# Epsin-5 (ENT5), Saccharomyces cerevisiae

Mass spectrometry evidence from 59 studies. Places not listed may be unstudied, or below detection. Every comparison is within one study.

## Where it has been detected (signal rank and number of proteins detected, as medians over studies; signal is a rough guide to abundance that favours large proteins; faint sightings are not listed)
- colonies — #1300 of 2500 (1 study)
- cultured cells — #1600 of 3400 (56 studies, middle half 1400 to 1900)

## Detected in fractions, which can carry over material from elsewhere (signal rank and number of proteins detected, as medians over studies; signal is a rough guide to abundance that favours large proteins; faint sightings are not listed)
- cultured cells, crude membranes — #960 of 3500 (1 study)

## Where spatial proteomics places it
- golgi apparatus (UniProt gives cytoplasm and endosome membrane) — yeast cells
- Golgi apparatus (UniProt gives cytoplasm and endosome membrane) — yeast cells

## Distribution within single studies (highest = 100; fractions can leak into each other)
- fractions of cultured cells: crude membranes 100, whole 63, carbonate-washed membranes 38, ER membranes, Rtn1 immunoisolation 18
- fractions of cultured cells: 78,000 g pellet 100, cytosol 70, 24,000 g pellet 57, 12,000 g pellet 44, down to 3,000 g pellet 22

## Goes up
- Saccharomyces cerevisiae cells; ethanol vs glucose as carbon source, wild type: 1.6× (n=4)
- whole cells of Saccharomyces cerevisiae strain BY4741; oleate vs glucose as carbon source: 1.6× (n=4)

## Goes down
- Saccharomyces cerevisiae chemostat cultures at dilution rate 0.2 per hour; nitrogen limitation (C/N 30) vs carbon limitation: 1.3× (n=2)
- Saccharomyces cerevisiae chemostat cultures at dilution rate 0.2 per hour; nitrogen limitation (C/N 50) vs carbon limitation: 1.5× (n=2)

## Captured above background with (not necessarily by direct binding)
- cobalt-affinity pull-downs from UV-irradiated Saccharomyces cerevisiae W303 cells; His-Hsc82 pull-down vs untagged strain pull-down: 2.8× (n=3)
- cobalt-affinity pull-downs from UV-irradiated Saccharomyces cerevisiae W303 cells; His-Hsp90-Bpa pull-down vs untagged strain pull-down: 2.3× (n=3)

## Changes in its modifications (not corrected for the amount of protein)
- S324 phosphorylation (Q03769): Saccharomyces cerevisiae BY4741 cells; starvation vs exponential growth: 6.1× lower (n=2)
- S405 phosphorylation (Q03769): Saccharomyces cerevisiae BY4741 cells; starvation vs exponential growth: 5.6× lower (n=2)